## PA14_05060 – DUF4426 domain-containing protein, Pseudomonas aeruginosa [A0A0H2ZK38]

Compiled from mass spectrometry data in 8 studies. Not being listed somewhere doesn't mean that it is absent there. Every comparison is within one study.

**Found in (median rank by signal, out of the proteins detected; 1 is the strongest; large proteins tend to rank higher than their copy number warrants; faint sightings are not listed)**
  cultured cells [no. 530 of 2400 (7 studies, 160 to 630)]
  pellicle biofilm [no. 1000 of 1800 (1 study)]

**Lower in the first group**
  nutrient-replete growth vs 48 h nitrogen starvation [Pseudomonas aeruginosa UCBPP-PA14 cells in MOPS minimal medium]: 3.8x (n=4)
  3 h vs 1 h of growth [Pseudomonas aeruginosa PA14 liquid cultures]: 3.3x (n=4)
  10 h vs 1 h of growth [Pseudomonas aeruginosa PA14 liquid cultures]: 3.1x (n=4)